# TSA1-like protein (NAI2), Arabidopsis thaliana [Q9LSB4]

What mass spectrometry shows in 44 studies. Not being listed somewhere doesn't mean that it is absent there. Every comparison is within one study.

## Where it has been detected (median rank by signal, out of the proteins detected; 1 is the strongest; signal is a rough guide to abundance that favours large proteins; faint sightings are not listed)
- root [#98 of 4800 (7 studies, 7 to 420)]
- seedling [#230 of 3800 (19 studies, middle half 62 to 390)]
- whole plant [#280 of 4800 (4 studies, 78 to 840)]
- shoot [#550 of 5200 (4 studies, 220 to 860)]
- leaf epidermis (Arabidopsis thaliana with Fusarium graminearum) [#860 of 3600 (1 study)]
- leaf epidermis [#950 of 3700 (1 study)]
- rosette [#1100 of 3600 (2 studies, 960 to 1200)]
- seed [#850 of 1400 (1 study)]
- leaf [#1300 of 3200 (3 studies, 120 to 2100)]
- seedling (Arabidopsis thaliana with Actinacidiphila bryophytorum) [#1400 of 2400 (1 study)]
- seedling (Arabidopsis thaliana with Actinacidiphila cocklensis) [#1500 of 2400 (1 study)]

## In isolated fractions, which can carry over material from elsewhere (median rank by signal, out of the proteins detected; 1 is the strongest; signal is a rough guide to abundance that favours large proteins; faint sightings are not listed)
- cotyledon, soluble fraction [#5 of 1800 (1 study)]
- seedling, heat-stable proteome [#34 of 650 (1 study)]
- hypocotyl, cytosol [#100 of 2900 (1 study)]
- hypocotyl, membranes [#86 of 910 (1 study)]
- germinating seed, heat-stable proteome [#83 of 490 (1 study)]
- root, plasma membrane [#780 of 4800 (1 study)]

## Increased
- leaves of 5-week-old Arabidopsis thaliana Col-0 plants; deg158 triple mutant vs wild type, normal light: 13× (n=4)
- leaves of 5-week-old Arabidopsis thaliana Col-0 plants; 8 h high light vs normal light: 4.4× (n=4)
- roots of Arabidopsis thaliana seedlings; G. diazotrophicus PAL5 volatiles (21 days) vs no volatiles: 2× (n=3)
- roots of 11-day-old Arabidopsis thaliana seedlings; 10 mM KNO3 vs 1 mM KNO3, in anac mutant: 1.6× (n=3)
- rosettes of Arabidopsis thaliana Col-0 plants grown in 12 h light/12 h dark; 60 min twilight vs 0 min twilight in wild type: 2× (n=4)
- rosettes of Arabidopsis thaliana Col-0 plants grown in 12 h light/12 h dark; 90 min twilight vs 0 min twilight in wild type: 2.6× (n=4)
- seeds of Arabidopsis thaliana Col-0; 48 h vs 26 h after imbibition: 130× (n=3)
- seeds of Arabidopsis thaliana accession Col-0; imbibed (48 h) vs after-ripened seeds, monosomal fraction: quantified only in Col IM mono (n=3)
- 6-day-old Arabidopsis thaliana Col-0 seedlings; lincomycin vs untreated, in Col-0: 2× (n=3)
- 6-day-old Arabidopsis thaliana gun1-102 mutant seedlings; lincomycin vs untreated, in gun1-102 mutant: 1.8× (n=3)
- shoots of 14-day-old Arabidopsis thaliana seedlings grown on MS Gelzan plates; proUBQ10::sfGFP-MfnG (OMY-producing) vs wild type: 3.6× (n=3)
- Arabidopsis thaliana Col-0 plants; carbon starvation vs control with carbon: 1.5× (n=4)

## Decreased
- rosettes of Arabidopsis thaliana Col-0 plants grown in 12 h light/12 h dark; lhy cca1 mutant vs wild type, both at 90 min twilight: 2.1× (n=4)
- seeds of Arabidopsis thaliana accession Cvi-0 vs seeds of Arabidopsis thaliana accession Col-0; Cvi-0 vs Col-0, imbibed seeds, monosomal fraction: 6.9× (n=3)
- seeds of Arabidopsis thaliana accession Cvi-0 vs seeds of Arabidopsis thaliana accession Col-0; Cvi-0 vs Col-0, imbibed seeds, polysomal fraction: 8.4× (n=3)
- whole Arabidopsis thaliana plants; var1-1 mutant vs wild type, at 22 °C: 1.8× (n=3)
- whole Arabidopsis thaliana plants; var1-1 mutant vs wild type, under cold stress at 12 °C: 1.7× (n=3)

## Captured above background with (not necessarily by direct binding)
- streptavidin pull-downs from biotin-treated 7-day-old Arabidopsis thaliana seedlings; GBPL3-TurboID-3HA pull-down vs wild-type control pull-down: quantified only in GBPL3 bait (n=2)

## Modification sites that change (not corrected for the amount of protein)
- K202 ubiquitination (K-ε-GG) (Q9LSB4): 10-day-old Arabidopsis thaliana seedlings; dexamethasone (10 µM, 6 h, VND7 induction) vs mock, in VND7-VP16-GR line: 1.7× lower (n=4)
- K280 ubiquitination (K-ε-GG) (Q9LSB4): 10-day-old Arabidopsis thaliana seedlings; dexamethasone (10 µM, 6 h, VND7 induction) vs mock, in VND7-VP16-GR line: quantified only in VND7 mock (n=4)